TG 18:1_29:0

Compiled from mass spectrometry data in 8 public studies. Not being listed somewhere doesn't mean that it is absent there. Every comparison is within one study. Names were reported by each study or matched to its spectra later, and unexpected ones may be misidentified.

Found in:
blood plasma (Homo sapiens)	2 studies
blood serum (Homo sapiens)	1 study
umbilical cord blood plasma (Homo sapiens)	1 study
MCF-7 cells (Homo sapiens)	1 study
T-47D cells (Homo sapiens)	1 study
A549 cells (Homo sapiens)	1 study
bone marrow-derived macrophages (Mus musculus)	1 study
liver (Mus musculus)	1 study

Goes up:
acetylated LDL preload vs untreated [bone marrow-derived macrophages from male C57BL/6J mice]: 4.8x (n=4)
TLR2 ligand (48 h) vs untreated [bone marrow-derived macrophages from male C57BL/6J mice]: 4.2x (n=4)
TLR3 ligand (48 h) vs untreated [bone marrow-derived macrophages from male C57BL/6J mice]: 17x (n=4)
TLR4 ligand (48 h) vs untreated [bone marrow-derived macrophages from male C57BL/6J mice]: 40x (n=4); this study has 7 more such comparisons
TLR2 ligand (24 h) vs untreated [bone marrow-derived macrophages differentiated in culture from C57BL/6J mice]: 1.6x (n=4)
TLR3 ligand (24 h) vs untreated [bone marrow-derived macrophages differentiated in culture from C57BL/6J mice]: 2.2x (n=4)
TLR4 ligand (24 h) vs untreated [bone marrow-derived macrophages differentiated in culture from C57BL/6J mice]: 2x (n=4)
TLR7 ligand (24 h) vs untreated [bone marrow-derived macrophages differentiated in culture from C57BL/6J mice]: 1.6x (n=4); this study has 6 more such comparisons
TLR2 ligand (48 h) vs untreated [bone marrow-derived macrophages from C57BL/6J mice]: quantified only in WT TLR2 (n=4)
TLR7 ligand (48 h) vs untreated [bone marrow-derived macrophages from C57BL/6J mice]: quantified only in WT TLR7 (n=4)
TLR9 ligand (48 h) vs untreated [bone marrow-derived macrophages from C57BL/6J mice]: quantified only in WT TLR9 (n=4)
interferon-beta vs untreated [bone marrow-derived macrophages from C57BL/6J mice, wild-type]: 2.5x (n=4)
interferon-gamma vs untreated [bone marrow-derived macrophages from C57BL/6J mice, wild-type]: 4.2x (n=4)
TLR3 ligand vs untreated [bone marrow-derived macrophages from C57BL/6J mice, wild-type]: 11x (n=4)
TLR4 ligand vs untreated [bone marrow-derived macrophages from C57BL/6J mice, wild-type]: 27x (n=4)
TLR4 ligand plus interferon-gamma vs untreated [bone marrow-derived macrophages from C57BL/6J mice, wild-type]: 23x (n=4)
giredestrant plus palbociclib (7 days) vs DMSO [human MCF-7 breast cancer cells]: 1.8x (n=4)

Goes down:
giredestrant plus palbociclib (7 days) vs DMSO [human T-47D breast cancer cells]: 1.8x (n=4)